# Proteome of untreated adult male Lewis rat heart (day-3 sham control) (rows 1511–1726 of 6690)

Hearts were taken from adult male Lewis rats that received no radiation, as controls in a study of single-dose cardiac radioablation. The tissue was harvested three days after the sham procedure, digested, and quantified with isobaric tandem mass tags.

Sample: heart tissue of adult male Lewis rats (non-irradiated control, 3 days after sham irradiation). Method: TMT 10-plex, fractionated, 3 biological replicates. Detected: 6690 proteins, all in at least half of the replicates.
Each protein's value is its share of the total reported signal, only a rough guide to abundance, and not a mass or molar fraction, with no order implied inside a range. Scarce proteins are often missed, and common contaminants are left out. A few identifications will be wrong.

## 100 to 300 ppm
* AABR07028748.1 – glyceraldehyde-3-phosphate dehydrogenase (phosphorylating) [F1M269]
* Aak1 – AP2-associated protein kinase 1 [F1LRI7]
* Aamdc – Adipogenesis-associated, Mth938 domain-containing [D3ZZQ4]
* Actr2 – Actin-related protein 2 [Q5M7U6]
* Adipoq – Adiponectin, C1Q and collagen domain-containing [A0A0G2K845]
* Akr1a1 – Aldo-keto reductase family 1 member A1 [P51635]
* Anpep – Aminopeptidase N [P15684]
* Ap1g1 – AP-1 complex subunit gamma [B2RYN6]
* Api5 – Api5 protein [B1WC49]
* Aqp1 – Aquaporin-1 [P29975]
* Araf – Serine/threonine-protein kinase A-Raf [P14056]
* Asna1 – Arsenical pump-driving ATPase [Q4G022]
* Asrgl1 – Isoaspartyl peptidase/L-asparaginase [Q8VI04]
* Atp1b3 – Sodium/potassium-transporting ATPase subunit beta-3 [Q63377]
* Bcap29 – B-cell receptor-associated protein 29 [Q5XIU4]
* Bclaf1 – BCL2-associated transcription factor 1, isoform CRA_a [B1WC16]
* Blvra – Biliverdin reductase A [Q6AZ33]
* Cars – Cysteinyl-tRNA synthetase [G3V9K0]
* Ccar1 – Cell division cycle and apoptosis regulator 1 [D4A2P1]
* Cdh5 – Cadherin 5 [F1M7E5]
* Chordc1 – Cysteine and histidine-rich domain-containing protein 1 [D4A4T9]
* Cmas – Cytidine monophosphate N-acetylneuraminic acid synthetase [Q5M963]
* Col18a1 – Collagen type XVIII alpha 1 chain [F1LR02]
* Copg2 – Coatomer subunit gamma [A0A0H2UHV9]
* Cox6a1 – Cytochrome c oxidase subunit 6A1, mitochondrial [P10818]
* Cul3 – Cullin-3 [B5DF89]
* Dennd4c – DENN domain-containing 4C [A0A0G2K089]
* Dnajc19 – DnaJ heat shock protein family (Hsp40) member C19 [M0R6L8]
* Dock1 – Dedicator of cyto-kinesis 1 [D3ZZW1]
* Dynll2 – Dynein light chain 2, cytoplasmic [Q78P75]
* Dyrk1a – Dual specificity tyrosine-phosphorylation-regulated kinase 1A [Q63470]
* Edc4 – Enhancer of mRNA-decapping protein 4 [Q3ZAV8]
* Eif3f – Eukaryotic translation initiation factor 3 subunit F [D4AC36]
* Eif4g3 – Eukaryotic translation initiation factor 4 gamma, 3 [A0A0G2JY73]
* Enpp1 – Ectonucleotide pyrophosphatase/phosphodiesterase family member 1 [Q924C3]
* F1LUD3 – Uncharacterized protein
* Fabp5 – Fatty acid-binding protein 5 [P55053]
* Fbxo6 – F-box only protein 6 [Q923V4]
* Fdps – Farnesyl pyrophosphate synthase [F1LND7]
* Ggt5 – Glutathione hydrolase 5 proenzyme [Q9QWE9]
* Gnb1 – Guanine nucleotide-binding protein G(I)/G(S)/G(T) subunit beta-1 [P54311]
* Golga5 – Golgi autoantigen, golgin subfamily a, 5, isoform CRA_a [G3V6Z7]
* Gphn – Gephyrin [Q03555]
* Hcfc1 – Host cell factor 1 [D3ZN95]
* Hmgb2 – High mobility group protein B2 [P52925]
* Hsd11b1 – 11-beta-hydroxysteroid dehydrogenase 1 [P16232]
* Hsd17b8 – (3R)-3-hydroxyacyl-CoA dehydrogenase [Q6MGB5]
* Ist1 – IST1 homolog [Q568Z6]
* Ivns1abp – Influenza virus NS1A-binding protein [A0A0G2QC03]
* Kank3 – Ankyrin repeat domain 47 (Predicted) [B2RYN8]
* Khsrp – Far upstream element-binding protein 2 [M0R961]
* Klkb1 – Plasma kallikrein [P14272]
* Lasp1 – LIM and SH3 domain protein 1 [Q99MZ8]
* Lman2 – Lectin, mannose-binding 2 [B0BNG3]
* Manf – Mesencephalic astrocyte-derived neurotrophic factor [P0C5H9]
* Mapre2 – Microtubule-associated protein RP/EB family member 2 [M0R8A4]
* Mfap5 – Microfibril-associated protein 5 [D3ZJB1]
* Mgll – Monoglyceride lipase [Q8R431]
* Micos10 – MICOS complex subunit Mic10 [B2RYW8]
* Mlec – Unc-119 lipid-binding chaperone B [A0A0G2K121]
* Mlf1 – Myeloid leukemia factor 1 [D3ZCQ9]
* Mpc2 – Mitochondrial pyruvate carrier 2 [P38718]
* Mrpl24 – Large ribosomal subunit protein uL24m [Q66H47]
* Mrpl40 – Large ribosomal subunit protein mL40 [P83565]
* Mtif2 – Mitochondrial translational initiation factor 2 [Q68FQ5]
* Mylk – Myosin light chain kinase [A0A0G2K0Q7]
* Myo1d – Unconventional myosin-Id [Q63357]
* Myom3 – Myomesin 3 [D4A228]
* Ndufa11 – NADH dehydrogenase [ubiquinone] 1 alpha subcomplex subunit 11 [Q80W89]
* Nefm – Neurofilament medium polypeptide [P12839]
* Nmt1 – Glycylpeptide N-tetradecanoyltransferase 1 [Q8K1Q0]
* Nolc1 – Nucleolar and coiled-body phosphoprotein 1 [P41777]
* Nudt13 – Nudix hydrolase 13 [M0R515]
* Nup155 – Nuclear pore complex protein Nup155 [A0A0G2K7T6]
* Nup98 – Nuclear pore complex protein Nup98-Nup96 [P49793]
* Oxr1 – Oxidation resistance protein 1 [A0A0G2K7Y2]
* Parp3 [Q5U2U3]
* Plpbp – Pyridoxal phosphate homeostasis protein [D3ZCA0]
* Ppp2r3a – Protein phosphatase 2 (Formerly 2A), regulatory subunit B'', alpha, isoform CRA_a [D3ZLD7]
* Ppp6c – Serine/threonine-protein phosphatase 6 catalytic subunit [Q64620]
* Prkca – Protein kinase C [B5DFC4]
* Pxn – Myocardial ischemic preconditioning associated protein 7 [Q1EG89]
* Rab11fip5 – RAB11 family-interacting protein 5 [A0A0G2K1W1]
* Rab5c – RAB5C, member RAS oncogene family [B0BNK1]
* Rab6a – RCG39700, isoform CRA_d [A0A0H2UHP9]
* Rabep1 – Rab GTPase-binding effector protein 1 [O35550]
* Rad23b – UV excision repair protein RAD23 homolog B [Q4KMA2]
* Rbm25l1 – RNA-binding motif protein 25-like 1 [D3Z8R4]
* Rcn1 – Reticulocalbin 1 [D3ZUB0]
* Rnf213 – Ring finger protein 213 [F1M0R1]
* Rpl29 – Large ribosomal subunit protein eL29 [P25886]
* Rpl35a – Large ribosomal subunit protein eL33 [P04646]
* S100a10 – Protein S100-A10 [P05943]
* Sbds – Ribosome maturation protein SBDS [Q5RK30]
* Sco1 – SCO1 cytochrome c oxidase assembly protein [G3V985]
* Sec24b – SEC24 homolog B, COPII coat complex component [D3ZW15]
* Skp1 – S-phase kinase-associated protein 1 [A0A0G2K4X8]
* Snrpa – Small nuclear ribonucleoprotein polypeptide A [Q5U214]
* Snx5 – Sorting nexin-5 [B1H267]
* Stt3b – RCG25591, isoform CRA_a [B2RYD7]
* Tbca – Tubulin-specific chaperone A [Q6PEC1]
* Tor1aip1 – Torsin-1A-interacting protein 1 [Q5PQX1]
* Tsg101 – Tumor susceptibility gene 101 protein [Q6IRE4]
* Ttc38 – Tetratricopeptide repeat domain 38 [D4ACL2]
* Ube2n – Ubiquitin-conjugating enzyme E2 N [Q9EQX9]
* Ubr3 – Ubiquitin protein ligase E3 component n-recognin 3 [D4A7F0]
* Xpo7 – Exportin 7 [A0A0G2JWA3]

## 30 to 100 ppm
* Abhd11 – Abhydrolase domain-containing 11 [D3ZXK4]
* Agpat3 – 1-acylglycerol-3-phosphate O-acyltransferase 3 [G3V648]
* Ahcyl1 – S-adenosylhomocysteine hydrolase-like protein 1 [B5DFN2]
* Akt2 – RAC-beta serine/threonine-protein kinase [P47197]
* Amacr – Alpha-methylacyl-CoA racemase [P70473]
* Ambp – Protein AMBP [Q64240]
* Arfgef2 – Brefeldin A-inhibited guanine nucleotide-exchange protein 2 [Q7TSU1]
* Asb2 – Ankyrin repeat and SOCS box protein 2 [Q5U2S6]
* Atp13a1 – Cation-transporting ATPase [G3V7I3]
* Atp6v0a1 – V-type proton ATPase 116 kDa subunit a 1 [P25286]
* Bag6 – Large proline-rich protein BAG6 [Q6MG49]
* Cars2 – Cysteinyl-tRNA synthetase 2, mitochondrial [B2GV57]
* Ccdc127 – Coiled-coil domain-containing protein 127 [Q6PEB9]
* Ccdc90b – Coiled-coil domain-containing protein 90B, mitochondrial [Q4V897]
* Ccdc93 – Coiled-coil domain-containing protein 93 [Q5BJT7]
* Cd151 – CD151 antigen [Q9QZA6]
* Cd163 – CD163 antigen (Predicted) [D3Z9U2]
* Cd81 – Tetraspanin [Q6P9V1]
* Cds2 – Phosphatidate cytidylyltransferase 2 [Q91XU8]
* Cnp – 2',3'-cyclic-nucleotide 3'-phosphodiesterase [P13233]
* Crk – Adapter molecule crk [Q63768]
* Czib – CXXC motif containing zinc binding protein [Q498R7]
* Diablo – Diablo homolog (Drosophila) [Q5RK17]
* Dusp27 – Dual-specificity phosphatase 27, atypical [D3ZRM0]
* Echdc3 – Enoyl-CoA hydratase domain-containing protein 3, mitochondrial [Q3MIE0]
* Efl1 – Elongation factor-like GTPase 1 [D3ZXJ5]
* Ehhadh – Peroxisomal bifunctional enzyme [P07896]
* Eif3l – Eukaryotic translation initiation factor 3, subunit 6 interacting protein [G3V7G9]
* Ermp1 – Endoplasmic reticulum metallopeptidase 1 [Q6UPR8]
* Fars2 – Phenylalanine--tRNA ligase, mitochondrial [Q6AYQ3]
* Fastkd2 – FAST kinase domain-containing protein 2, mitochondrial [A0A0H2UHK3]
* Grb2 – Growth factor receptor-bound protein 2 [P62994]
* Gtf2i – General transcription factor II-I [A0A0G2K4T7]
* Hba-a3 – Alpha globin [Q63910]
* Hgs – Hepatocyte growth factor-regulated tyrosine kinase substrate [A0A140TAH1]
* Hmgb1 – High mobility group protein B1 [P63159]
* Hnrnpr – Heterogeneous nuclear ribonucleoprotein R [Q566E4]
* Hspb3 – Heat shock 27kDa protein 3 [G3V7G6]
* Igh-1a – Ig gamma-2B chain C region [P20761]
* Igh-6 – Igh-6 protein [Q569B3]
* Ilf2 – Ilf2 protein [B2RZC6]
* Iscu – Iron-sulfur cluster assembly enzyme [B2RZ79]
* Kif1c – Kinesin-like protein KIF1C [F1M9C8]
* Larp1 – La ribonucleoprotein domain family, member 1 [F1M062]
* Lipe – Hormone-sensitive lipase [G3V8R5]
* LOC100911847 – 40S ribosomal protein S14 [Q6PDV6]
* LOC100912618 – Ubiquitin-conjugating enzyme E2 V1 [D3ZFY8]
* Lpin1 – Lipin 1 [A0A0G2JW03]
* Mrpl16 – Large ribosomal subunit protein uL16m [Q5M818]
* Mrpl2 – Large ribosomal subunit protein uL2m [Q498T4]
* Mrpl4 – Mitochondrial ribosomal protein L4 [D4A131]
* Mrps6 – Mitochondrial ribosomal protein S6 [F1M6D0]
* Mrps7 – Small ribosomal subunit protein uS7m [Q5I0K8]
* Msra – Mitochondrial peptide methionine sulfoxide reductase [Q923M1]
* Ndufb1 – NADH dehydrogenase [ubiquinone] 1 beta subcomplex subunit 1 [P0DN35]
* Nos3 – Nitric oxide synthase [F1LQC7]
* Nrp1 – Neuropilin [Q9QX38]
* Nt5c2 – Cytosolic purine 5'-nucleotidase [D3ZMY7]
* Nup205 – Nucleoporin 205 [D4A7R3]
* Oga – Meningioma expressed antigen 5 (hyaluronidase) [A0A0H2UI10]
* Oxsr1 – Oxidative-stress responsive 1 (Predicted) [D3ZUC9]
* Pam16 – Presequence translocase-associated motor 16 [D3ZZV1]
* Parl – Presenilins-associated rhomboid-like protein, mitochondrial [M0R589]
* Pgp – Glycerol-3-phosphate phosphatase [D3ZDK7]
* Ppm1b – Ppm1b protein [Q99ND8]
* Prkcd – Protein kinase C delta type [A0A140UHX0]
* Prpf19 – Pre-mRNA-processing factor 19 [Q9JMJ4]
* Psmd14 – Proteasome (Prosome, macropain) 26S subunit, non-ATPase, 14 [Q4V8E2]
* Psmd5 – Proteasome (Prosome, macropain) 26S subunit, non-ATPase, 5 (Predicted), isoform CRA_a [G3V8G2]
* Ptms – Parathymosin [B3DM95]
* Ptpmt1 – Phosphatidylglycerophosphatase and protein-tyrosine phosphatase 1 [G3V7B6]
* Raph1 – Ras association (RalGDS/AF-6) and pleckstrin homology domains 1 [D4ADX8]
* Rdh13 – Retinol dehydrogenase 13 [D3ZFR9]
* Rdh14 – Retinol dehydrogenase 14 [D3ZUY0]
* Rpl32 – Large ribosomal subunit protein eL32 [P62912]
* Rpl36 – 60S ribosomal protein L36 [A0A140TAI6]
* Rufy1 – RUN and FYVE domain-containing 1 [F1LR42]
* Ruvbl2 – RuvB-like helicase [Q4QQS4]
* Sar1a – SAR1 gene homolog A (S. cerevisiae), isoform CRA_b [Q6AY18]
* Sart3 – Squamous cell carcinoma antigen recognized by T-cells 3 [D3ZAS8]
* Scfd1 – Sec1 family domain-containing protein 1 [Q62991]
* Scrib – Scribbled planar cell polarity protein [D3ZWS0]
* Sdr39u1 – Short chain dehydrogenase/reductase family 39U, member 1 [D3ZYY0]
* Sec22b – Vesicle-trafficking protein SEC22b [Q4KM74]
* Sec23ip – RCG40648, isoform CRA_b [G3V8Q8]
* Serpina6 – Corticosteroid-binding globulin [P31211]
* Serpinf2 – RCG33981, isoform CRA_a [Q68FT8]
* Set – Set protein [B0BMV1]
* Sfrs7 – RCG61762, isoform CRA_a [Q4KLJ1]
* Sgta – Small glutamine-rich tetratricopeptide repeat-containing protein alpha [O70593]
* Slc25a21 – Mitochondrial 2-oxodicarboxylate carrier [Q99JD3]
* Slc2a4 – Solute carrier family 2, facilitated glucose transporter member 4 [P19357]
* Snx2 – Sorting nexin 2 [B2RYP4]
* Sphkap – A-kinase anchor protein SPHKAP [A0A0G2K3J4]
* Sri – LOC683667 protein [B0BNJ1]
* Stau1 – Stau1 protein [Q66HP4]
* Sugp2 – SURP and G patch domain-containing 2 [D3ZJH2]
* Taco1 – Translational activator of cytochrome c oxidase 1 [D4A601]
* Timm8a – Mitochondrial import inner membrane translocase subunit Tim8 A [Q9WVA1]
* Timm9 – Mitochondrial import inner membrane translocase subunit Tim9 [Q9WV97]
* Tmem109 – Voltage-gated monoatomic cation channel TMEM109 [Q6AYQ4]
* Tmem38a – Transmembrane protein 38a (Predicted), isoform CRA_b [G3V9T4]
* Tmod3 – RCG25684, isoform CRA_a [Q6AXW2]
* Tomm34 – Mitochondrial import receptor subunit TOM34 [Q3KRD5]
* Trim54 – Tripartite motif-containing protein 54 [Q5XIH6]
* Ube2g1 – Ubiquitin-conjugating enzyme E2 G1 [P62255]
* Vps26b – Similar to Vacuolar protein sorting 26 homolog (VPS26 protein homolog), isoform CRA_a [B1WBS4]
* Vps45 – Vacuolar protein sorting-associated protein 45 [O08700]
* Vwa5a – von Willebrand factor A domain-containing protein 5A [Q75WE7]